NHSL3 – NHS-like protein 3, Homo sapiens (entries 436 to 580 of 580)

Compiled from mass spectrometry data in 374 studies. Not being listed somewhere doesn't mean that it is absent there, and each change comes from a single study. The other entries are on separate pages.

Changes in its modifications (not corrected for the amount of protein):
- S421 phosphorylation (Q9P206): kinase-dead DYRK1A(K188R)-SFB vs wild-type DYRK1A-SFB overexpression, in human RPE-1 retinal pigment epithelial cells: 1.5-fold lower (n=4)
- S426 phosphorylation (Q9P206): MRTX1257 (72 h) vs DMSO, in human NCI-H358 lung cancer cells: 1.6-fold higher (n=4)
- S447 phosphorylation (Q9P206): vvDD-IL2 vaccinia virus infection vs mock, in human PANC-1 pancreatic carcinoma cells: 2-fold higher (n=4)
- S447 phosphorylation (Q9P206): SCF (30 min) vs untreated, in human skin-derived mast cells cultured from skin: quantified only in SCF 30 min (n=3)
- S447 phosphorylation (Q9P206): SCF (30 min) vs untreated, in human skin-derived mast cells cultured from foreskin tissue: quantified only in SCF 30 min (n=3)
- S447 phosphorylation (Q9P206): MRTX1257 (24 h) vs DMSO, in human SW837 colorectal cancer cells: 1.7-fold higher (n=4)
- S504 phosphorylation (Q9P206): 10% serum (10 min) vs untreated, in human cardiac myocytes (HCM) in culture: 2.7-fold lower (n=4)
- S504 phosphorylation (Q9P206): MRTX1257 (24 h) vs DMSO, in human NCI-H358 lung cancer cells: 1.4-fold higher (n=4)
- S504 phosphorylation (Q9P206): 10% serum (10 min) vs untreated, in human HaCaT cells: 2.3-fold lower (n=4)
- S504 phosphorylation (Q9P206): 10% serum (10 min) vs untreated, in human ML-1 cells: 1.5-fold lower (n=4)
- S504 phosphorylation (Q9P206): SCF (8 min) vs untreated, in human skin-derived mast cells cultured from skin: 6.9-fold lower (n=3)
- S504 phosphorylation (Q9P206): SCF (30 min) vs untreated, in human skin-derived mast cells cultured from skin: 6-fold lower (n=3)
- S504 phosphorylation (Q9P206): SCF (8 min) vs untreated, in human skin-derived mast cells cultured from foreskin tissue: 6.9-fold lower (n=3)
- S504 phosphorylation (Q9P206): SCF (30 min) vs untreated, in human skin-derived mast cells cultured from foreskin tissue: 6-fold lower (n=3)
- S522 phosphorylation (Q9P206): cisplatin for 24 h vs untreated, V5-CT45 cells, in human OVCAR5 ovarian cancer cells: 3.7-fold higher (n=4)
- S527 phosphorylation (Q9P206): MRTX1257 (72 h) vs DMSO, in human SW837 colorectal cancer cells: 1.5-fold higher (n=4)
- S529 phosphorylation (Q9P206): 10% serum (10 min) vs untreated, in human HaCaT cells: 140-fold lower (n=4)
- S529 phosphorylation (Q9P206): 10% serum (10 min) vs untreated, in human ML-1 cells: 16-fold lower (n=4)
- S529 phosphorylation (Q9P206): DYRK1A(WT)-SFB overexpression vs parental, in human RPE-1 retinal pigment epithelial cells: 1.3-fold higher (n=4)
- S529 phosphorylation (Q9P206): kinase-dead DYRK1A(K188R)-SFB vs wild-type DYRK1A-SFB overexpression, in human RPE-1 retinal pigment epithelial cells: 1.7-fold lower (n=4)
- S545 phosphorylation (Q9P206): hypoxia and glucose deprivation vs normoxia and glucose-replete, in human 5637 bladder cancer cells: 1.7-fold lower (n=3)
- S545 phosphorylation (Q9P206): CT45 siRNA vs control siRNA, untreated, in human 59M ovarian cancer cells: 1.9-fold lower (n=4)
- S545 phosphorylation (Q9P206): CT45 siRNA vs control siRNA, carboplatin, in human 59M ovarian cancer cells: 2.1-fold lower (n=4)
- S545 phosphorylation (Q9P206): 10% serum (10 min) vs untreated, in human cardiac myocytes (HCM) in culture: 1.9-fold lower (n=4)
- S545 phosphorylation (Q9P206): 10% serum (10 min) vs untreated, in human HaCaT cells: 2.4-fold lower (n=4)
- S545 phosphorylation (Q9P206): Salmonella infection (30 min) vs uninfected, in human HCT116 cells: 2.1-fold lower (n=3)
- S545 phosphorylation (Q9P206): 10% serum (10 min) vs untreated, in human ML-1 cells: 1.6-fold lower (n=4)
- S545 phosphorylation (Q9P206): cisplatin for 24 h vs untreated, V5-CT45 cells, in human OVCAR5 ovarian cancer cells: 1.6-fold lower (n=4)
- S545 phosphorylation (Q9P206): copanlisib plus subasumstat (24 h) vs vehicle control (24 h), in human pancreatic ductal adenocarcinoma cells: 1.5-fold lower (n=3)
- S562 phosphorylation (Q9P206): cisplatin for 24 h vs untreated, V5 control cells, in human OVCAR5 ovarian cancer cells: 2.4-fold higher (n=4)
- S570 phosphorylation (Q9P206): 10% serum (10 min) vs untreated, in human DLD-1 cells: 200-fold lower (n=4)
- S612 phosphorylation (Q9P206): 10% serum (10 min) vs untreated, in human BT-474 cells: 2.2-fold higher (n=4)
- S612 phosphorylation (Q9P206): 10% serum (10 min) vs untreated, in human DLD-1 cells: 2.1-fold higher (n=4)
- S612 phosphorylation (Q9P206): 10% serum (10 min) vs untreated, in human HaCaT cells: 4.6-fold higher (n=4)
- S612 phosphorylation (Q9P206): 10% serum (10 min) vs untreated, in human ML-1 cells: 2.7-fold higher (n=4)
- S612 phosphorylation (Q9P206): vvDD-IL2 vaccinia virus infection vs mock, in human PANC-1 pancreatic carcinoma cells: 1.4-fold higher (n=4)
- S612 phosphorylation (Q9P206): SCF (8 min) vs untreated, in human skin-derived mast cells cultured from skin: 4-fold higher (n=3)
- S612 phosphorylation (Q9P206): SCF (30 min) vs untreated, in human skin-derived mast cells cultured from skin: 34-fold higher (n=3)
- S612 phosphorylation (Q9P206): SCF (8 min) vs untreated, in human skin-derived mast cells cultured from foreskin tissue: 23-fold higher (n=3)
- S612 phosphorylation (Q9P206): SCF (30 min) vs untreated, in human skin-derived mast cells cultured from foreskin tissue: 34-fold higher (n=3)
- S612 phosphorylation (Q9P206): 4 days vs 0 min of differentiation, in human pluripotent stem cells differentiating into cerebral organoids: 1.5-fold lower (n=4)
- S612 phosphorylation (Q9P206): LB-100 (4 µM, 12 h) vs untreated, in human SW-480 colorectal adenocarcinoma cells: 1.8-fold higher (n=4)
- S620 phosphorylation (Q9P206): 10% serum (10 min) vs untreated, in human cardiac myocytes (HCM) in culture: 4.2-fold lower (n=4)
- S620 phosphorylation (Q9P206): 10% serum (10 min) vs untreated, in human HaCaT cells: 3.4-fold lower (n=4)
- S620 phosphorylation (Q9P206): 10% serum (10 min) vs untreated, in human ML-1 cells: 2.4-fold lower (n=4)
- S620 phosphorylation (Q9P206): 8 days vs 0 min of differentiation, in human pluripotent stem cells differentiating into cerebral organoids: 1.6-fold higher (n=4)
- S669 phosphorylation (Q9P206): erdafitinib-resistant vs parental, in human JMSU1 bladder cancer cells: 7.2-fold lower (n=3)
- S669 phosphorylation (Q9P206): cisplatin for 24 h vs untreated, V5 control cells, in human OVCAR5 ovarian cancer cells: 3-fold higher (n=4)
- S669 phosphorylation (Q9P206): cisplatin for 24 h vs untreated, V5-CT45 cells, in human OVCAR5 ovarian cancer cells: 3.2-fold higher (n=4)
- S669 and/or S673 phosphorylation (Q9P206): lapatinib (24 h) vs DMSO, in human OE19 oesophageal adenocarcinoma cells: 1.8-fold higher (n=3)
- S669 and/or S673 phosphorylation (Q9P206): 2 µM rosiglitazone vs solvent control, in differentiated human SGBS adipocytes at day 12: 2.2-fold higher (n=4)
- S669 and/or S673 phosphorylation (Q9P206): differentiated adipocytes (solvent) vs preadipocytes, in differentiated human SGBS adipocytes at day 12 vs human SGBS preadipocytes: 5.6-fold lower (n=4)
- S673 phosphorylation (Q9P206): cisplatin for 24 h vs untreated, V5 control cells, in human OVCAR5 ovarian cancer cells: 2.9-fold higher (n=4)
- S673 phosphorylation (Q9P206): cisplatin for 24 h vs untreated, V5-CT45 cells, in human OVCAR5 ovarian cancer cells: 3.5-fold higher (n=4)
- S673 phosphorylation (Q9P206): MRTX1257 (72 h) vs DMSO, in human SW837 colorectal cancer cells: 2.3-fold higher (n=4)
- S72 phosphorylation (Q9P206): USP7 inhibitor (2 h) vs untreated, in human retinal pigment epithelial cells: 1.4-fold higher (n=3)
- S72 phosphorylation (Q9P206): okadaic acid vs untreated, in human retinal pigment epithelial cells: 2.8-fold higher (n=3)
- S832 phosphorylation (Q9P206): 10% serum (10 min) vs untreated, in human BT-474 cells: 2.5-fold lower (n=4)
- S832 phosphorylation (Q9P206): 10% serum (10 min) vs untreated, in human cardiac myocytes (HCM) in culture: 2.3-fold higher (n=4)
- S832 phosphorylation (Q9P206): 10% serum (10 min) vs untreated, in human DLD-1 cells: 5.6-fold higher (n=4)
- S832 phosphorylation (Q9P206): 10% serum (10 min) vs untreated, in human HaCaT cells: 3.4-fold higher (n=4)
- S832 phosphorylation (Q9P206): 10% serum (10 min) vs untreated, in human HepG2 cells: 5.2-fold higher (n=4)
- S832 phosphorylation (Q9P206): 10% serum (10 min) vs untreated, in human ML-1 cells: 5.2-fold higher (n=4)
- S858 phosphorylation (Q9P206): 10% serum (10 min) vs untreated, in human BT-474 cells: 1.8-fold lower (n=4)
- S858 phosphorylation (Q9P206): 10% serum (10 min) vs untreated, in human cardiac myocytes (HCM) in culture: 1.8-fold lower (n=4)
- S858 phosphorylation (Q9P206): 10% serum (10 min) vs untreated, in human DLD-1 cells: 1.6-fold lower (n=4)
- S858 phosphorylation (Q9P206): 10% serum (10 min) vs untreated, in human HaCaT cells: 2.4-fold lower (n=4)
- S858 phosphorylation (Q9P206): Salmonella infection (30 min) vs uninfected, in human HCT116 cells: 2.3-fold lower (n=3)
- S858 phosphorylation (Q9P206): Salmonella infection (2 h) vs uninfected, in human HCT116 cells: 1.9-fold lower (n=3)
- S858 phosphorylation (Q9P206): 10% serum (10 min) vs untreated, in human MIA PaCa-2 cells: 2.1-fold lower (n=4)
- S858 phosphorylation (Q9P206): lapatinib (24 h) vs DMSO, in human OE19 oesophageal adenocarcinoma cells: 1.9-fold higher (n=3)
- S858 phosphorylation (Q9P206): SCF (8 min) vs untreated, in human skin-derived mast cells cultured from skin: 3.9-fold lower (n=3)
- S858 phosphorylation (Q9P206): SCF (30 min) vs untreated, in human skin-derived mast cells cultured from skin: 3-fold lower (n=3)
- S858 phosphorylation (Q9P206): SCF (8 min) vs untreated, in human skin-derived mast cells cultured from foreskin tissue: 3.8-fold lower (n=3)
- S858 phosphorylation (Q9P206): SCF (30 min) vs untreated, in human skin-derived mast cells cultured from foreskin tissue: 3-fold lower (n=3)
- S858 phosphorylation (Q9P206): 10 µM L41 (72 h) vs untreated, in human U251 glioblastoma cells: 2.6-fold lower (n=4)
- S858 and/or S862 phosphorylation (Q9P206): monkeypox virus infection (24 h) vs mock, in human foreskin fibroblast HFF-1 cells: 2.9-fold lower (n=5)
- S862 phosphorylation (Q9P206): 10% serum (10 min) vs untreated, in human cardiac myocytes (HCM) in culture: 5.4-fold lower (n=4)
- S862 phosphorylation (Q9P206): 10% serum (10 min) vs untreated, in human DLD-1 cells: 1.7-fold lower (n=4)
- S862 phosphorylation (Q9P206): MRTX1257 (24 h) vs DMSO, in human NCI-H358 lung cancer cells: 1.5-fold higher (n=4)
- S862 phosphorylation (Q9P206): 10% serum (10 min) vs untreated, in human HaCaT cells: 2.6-fold lower (n=4)
- S862 phosphorylation (Q9P206): Salmonella infection (30 min) vs uninfected, in human HCT116 cells: 1.9-fold lower (n=3)
- S862 phosphorylation (Q9P206): Salmonella infection (2 h) vs uninfected, in human HCT116 cells: 1.9-fold lower (n=3)
- S862 phosphorylation (Q9P206): MRTX1257 (24 h) vs DMSO, in human MIA PaCa-2 pancreatic cancer cells: 1.4-fold lower (n=4)
- S862 phosphorylation (Q9P206): 10% serum (10 min) vs untreated, in human ML-1 cells: 1.8-fold lower (n=4)
- S862 phosphorylation (Q9P206): lapatinib (24 h) vs DMSO, in human OE19 oesophageal adenocarcinoma cells: 2.2-fold higher (n=3)
- S862 phosphorylation (Q9P206): SCF (8 min) vs untreated, in human skin-derived mast cells cultured from skin: 3.4-fold lower (n=3)
- S862 phosphorylation (Q9P206): SCF (30 min) vs untreated, in human skin-derived mast cells cultured from skin: 2.7-fold lower (n=3)
- S862 phosphorylation (Q9P206): SCF (8 min) vs untreated, in human skin-derived mast cells cultured from foreskin tissue: 3.4-fold lower (n=3)
- S862 phosphorylation (Q9P206): SCF (30 min) vs untreated, in human skin-derived mast cells cultured from foreskin tissue: 2.7-fold lower (n=3)
- S862 phosphorylation (Q9P206): 10 µM L41 (72 h) vs untreated, in human U251 glioblastoma cells: 4-fold lower (n=4)
- S906 phosphorylation (Q9P206): 10% serum (10 min) vs untreated, in human DLD-1 cells: 2-fold higher (n=4)
- S906 phosphorylation (Q9P206): 10% serum (10 min) vs untreated, in human HaCaT cells: 3.1-fold higher (n=4)
- S906 phosphorylation (Q9P206): 10% serum (10 min) vs untreated, in human HepG2 cells: 2.6-fold higher (n=4)
- S906 phosphorylation (Q9P206): FGF4 (1 h) vs untreated, in human MCF-7 breast cancer cells: 3.2-fold higher (n=3)
- S906 phosphorylation (Q9P206): MRTX1257 (24 h) vs DMSO, in human SW837 colorectal cancer cells: 1.3-fold lower (n=4)
- S929 phosphorylation (Q9P206): hypoxia and glucose deprivation vs normoxia and glucose-replete, in human 5637 bladder cancer cells: 1.6-fold lower (n=3)
- S929 phosphorylation (Q9P206): MRTX1257 (72 h) vs DMSO, in human NCI-H358 lung cancer cells: 1.4-fold higher (n=4)
- S929 phosphorylation (Q9P206): FGF4 (1 h) vs untreated, in human MCF-7 breast cancer cells: 1.8-fold higher (n=3)
- S929 phosphorylation (Q9P206): hypoxia and glucose deprivation vs normoxia and glucose-replete, in human T24 bladder cancer cells: 2.4-fold lower (n=3)
- S929 phosphorylation (Q9P206): 10 µM L41 (72 h) vs untreated, in human U251 glioblastoma cells: 2.4-fold lower (n=4)
- S93 phosphorylation (Q9P206): okadaic acid vs untreated, in human retinal pigment epithelial cells: 1.6-fold higher (n=3)
- S959 phosphorylation (Q9P206): 2 µM rosiglitazone vs solvent control, in differentiated human SGBS adipocytes at day 12: 1.9-fold lower (n=4)
- S959 phosphorylation (Q9P206): differentiated adipocytes (solvent) vs preadipocytes, in differentiated human SGBS adipocytes at day 12 vs human SGBS preadipocytes: quantified only in solvent (n=4)
- S96 phosphorylation (Q9P206): 10% serum (10 min) vs untreated, in human ML-1 cells: 2.8-fold higher (n=4)
- S96 phosphorylation (Q9P206): okadaic acid vs untreated, in human retinal pigment epithelial cells: 1.3-fold higher (n=3)
- S971 phosphorylation (Q9P206): CT45 siRNA vs control siRNA, untreated, in human 59M ovarian cancer cells: 1.8-fold lower (n=4)
- S971 phosphorylation (Q9P206): 10% serum (10 min) vs untreated, in human BT-474 cells: 2.3-fold higher (n=4)
- S971 phosphorylation (Q9P206): 10% serum (10 min) vs untreated, in human cardiac myocytes (HCM) in culture: 1.9-fold higher (n=4)
- S971 phosphorylation (Q9P206): 10% serum (10 min) vs untreated, in human DLD-1 cells: 5.8-fold higher (n=4)
- S971 phosphorylation (Q9P206): 10% serum (10 min) vs untreated, in human ML-1 cells: 3-fold higher (n=4)
- S971 phosphorylation (Q9P206): okadaic acid vs untreated, in human retinal pigment epithelial cells: 1.5-fold higher (n=3)
- S971 phosphorylation (Q9P206): SCF (8 min) vs untreated, in human skin-derived mast cells cultured from skin: 6-fold higher (n=3)
- S971 phosphorylation (Q9P206): SCF (30 min) vs untreated, in human skin-derived mast cells cultured from skin: 5.4-fold higher (n=3)
- S971 phosphorylation (Q9P206): SCF (8 min) vs untreated, in human skin-derived mast cells cultured from foreskin tissue: 6-fold higher (n=3)
- S971 phosphorylation (Q9P206): SCF (30 min) vs untreated, in human skin-derived mast cells cultured from foreskin tissue: 5.4-fold higher (n=3)
- S971 and/or S979 phosphorylation (Q9P206): SP600125 (10 µM, 48 h) vs DMSO, in human U2OS cells: 1.7-fold lower (n=3)
- S979 phosphorylation (Q9P206): 10% serum (10 min) vs untreated, in human BT-474 cells: 1.9-fold higher (n=4)
- S979 phosphorylation (Q9P206): 10% serum (10 min) vs untreated, in human cardiac myocytes (HCM) in culture: 1.8-fold higher (n=4)
- S979 phosphorylation (Q9P206): 10% serum (10 min) vs untreated, in human DLD-1 cells: 6-fold higher (n=4)
- S979 phosphorylation (Q9P206): MRTX1257 (24 h) vs DMSO, in human NCI-H358 lung cancer cells: 1.4-fold higher (n=4)
- S979 phosphorylation (Q9P206): Salmonella infection (30 min) vs uninfected, in human HCT116 cells: 3.2-fold lower (n=3)
- S979 phosphorylation (Q9P206): 10% serum (10 min) vs untreated, in human ML-1 cells: 3-fold higher (n=4)
- S979 phosphorylation (Q9P206): USP7 inhibitor (4 h) vs untreated, in human retinal pigment epithelial cells: 1.4-fold higher (n=2)
- S979 phosphorylation (Q9P206): okadaic acid vs untreated, in human retinal pigment epithelial cells: 1.7-fold higher (n=3)
- S979 phosphorylation (Q9P206): DYRK1A(WT)-SFB overexpression vs parental, in human RPE-1 retinal pigment epithelial cells: 1.4-fold higher (n=4)
- S979 phosphorylation (Q9P206): kinase-dead DYRK1A(K188R)-SFB vs wild-type DYRK1A-SFB overexpression, in human RPE-1 retinal pigment epithelial cells: 1.4-fold lower (n=4)
- S979 phosphorylation (Q9P206): LB-100 (4 µM, 12 h) vs untreated, in human SW-480 colorectal adenocarcinoma cells: 2.4-fold lower (n=4)
- T139 phosphorylation (Q9P206): 10% serum (10 min) vs untreated, in human ML-1 cells: 5.5-fold higher (n=4)
- T162 phosphorylation (Q9P206): Salmonella infection (30 min) vs uninfected, in human HCT116 cells: 1.5-fold higher (n=3)
- T162 phosphorylation (Q9P206): DYRK1A(WT)-SFB overexpression vs parental, in human RPE-1 retinal pigment epithelial cells: 1.6-fold lower (n=4)
- T162 phosphorylation (Q9P206): kinase-dead DYRK1A(K188R)-SFB vs wild-type DYRK1A-SFB overexpression, in human RPE-1 retinal pigment epithelial cells: 1.4-fold higher (n=4)
- T162 phosphorylation (Q9P206): 8 days vs 0 min of differentiation, in human pluripotent stem cells differentiating into cerebral organoids: 2-fold higher (n=4)
- T185 phosphorylation (Q9P206): MRTX1257 (24 h) vs DMSO, in human NCI-H358 lung cancer cells: 1.5-fold higher (n=4)
- T185 phosphorylation (Q9P206): 4 days vs 0 min of differentiation, in human pluripotent stem cells differentiating into cerebral organoids: 1.8-fold lower (n=4)
- T531 phosphorylation (Q9P206): 10% serum (10 min) vs untreated, in human DLD-1 cells: 3.3-fold lower (n=4)
- T531 phosphorylation (Q9P206): 10% serum (10 min) vs untreated, in human ML-1 cells: 3.2-fold lower (n=4)
- T531 phosphorylation (Q9P206): cisplatin for 24 h vs untreated, V5 control cells, in human OVCAR5 ovarian cancer cells: 2.1-fold higher (n=4)
- T531 phosphorylation (Q9P206): cisplatin for 24 h vs untreated, V5-CT45 cells, in human OVCAR5 ovarian cancer cells: 2.1-fold higher (n=4)
- Y525 phosphorylation (Q9P206): 10% serum (10 min) vs untreated, in human BT-474 cells: 3.1-fold lower (n=4)
- Y525 phosphorylation (Q9P206): 10% serum (10 min) vs untreated, in human HaCaT cells: 16-fold lower (n=4)
- Y982 phosphorylation (Q9P206): 10% serum (10 min) vs untreated, in human cardiac myocytes (HCM) in culture: 3.2-fold higher (n=4)
- Y982 phosphorylation (Q9P206): 10% serum (10 min) vs untreated, in human DLD-1 cells: 5.5-fold higher (n=4)
- Y982 phosphorylation (Q9P206): 10% serum (10 min) vs untreated, in human MIA PaCa-2 cells: 60-fold higher (n=4)
- Y982 phosphorylation (Q9P206): 10% serum (10 min) vs untreated, in human ML-1 cells: 3-fold higher (n=4)